# FUS (RRM domain-containing protein) in Gallus gallus

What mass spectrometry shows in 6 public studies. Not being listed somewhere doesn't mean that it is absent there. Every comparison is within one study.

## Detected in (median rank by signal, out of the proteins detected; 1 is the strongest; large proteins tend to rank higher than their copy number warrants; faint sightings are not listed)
midbrain; #110 of 5800 (1 study)
DT40 cells; #160 of 6100 (1 study)
chondrogenic micromass culture; #270 of 5900 (1 study)
bursa of Fabricius (Gallus gallus with Reticuloendotheliosis virus); #590 of 5600 (1 study)
liver; #750 of 1200 (1 study)
skeletal muscle; #700 of 1000 (1 study)

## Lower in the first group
chondrogenic micromass cultures from chicken embryonic limb bud chondroprogenitor cells | day 15 vs day 1 of chondrogenic culture | 5-fold (n=3)
chondrogenic micromass cultures from chicken embryonic limb bud chondroprogenitor cells | day 6 vs day 1 of chondrogenic culture | 2.6-fold (n=3)

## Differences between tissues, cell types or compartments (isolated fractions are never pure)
Gallus gallus embryo cells | migrasomes (collagen) vs cell body | 2-fold lower (n=3)
Gallus gallus embryo cells | migrasomes (trypsin) vs cell body | 2.2-fold lower (n=2)